# DLGAP4, DLG associated protein 4 in Equus caballus

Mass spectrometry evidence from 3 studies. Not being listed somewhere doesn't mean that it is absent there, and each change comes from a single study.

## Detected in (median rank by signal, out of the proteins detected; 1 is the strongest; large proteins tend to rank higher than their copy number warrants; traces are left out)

- myofibroblasts: #900 of 3200 (1 study)
- right atrium: #3000 of 4800 (1 study)
- superficial digital flexor tendon: #3100 of 4600 (1 study)